PP_1104 AotO-related protein, Pseudomonas putida

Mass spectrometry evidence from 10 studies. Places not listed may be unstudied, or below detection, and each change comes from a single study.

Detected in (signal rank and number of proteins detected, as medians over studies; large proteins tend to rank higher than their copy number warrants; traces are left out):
- cultured cells; no. 1100 of 2000 (9 studies, middle half 940 to 1200)

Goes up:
- acetate vs glucose as carbon source, in Pseudomonas putida KT2440 wild-type strain cultures: 1.7x (n=3)
- CRISPRi PP_0368+PP_0751+PP_0813 vs control strain, in Pseudomonas putida KT2440 CRISPRi strains engineered for isoprenol production: 3.1x (n=3)
- CRISPRi PP_0812+PP_0815+PP_4189 vs control strain, in Pseudomonas putida KT2440 CRISPRi strains engineered for isoprenol production: 3.5x (n=3)
- CRISPRi PP_0813+PP_0814+PP_0815 vs control strain, in Pseudomonas putida KT2440 CRISPRi strains engineered for isoprenol production: 2.3x (n=3)

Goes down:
- p-coumarate added to D-alanine and L-malate vs D-alanine and L-malate alone, in engineered Pseudomonas putida KT2440 strain grown in M9 minimal medium: 3.3x (n=3)
- isoprenol vs no isoprenol, in Pseudomonas putida KT2440 strain HGL0496 cultured in M9 glucose medium: 2x (n=3)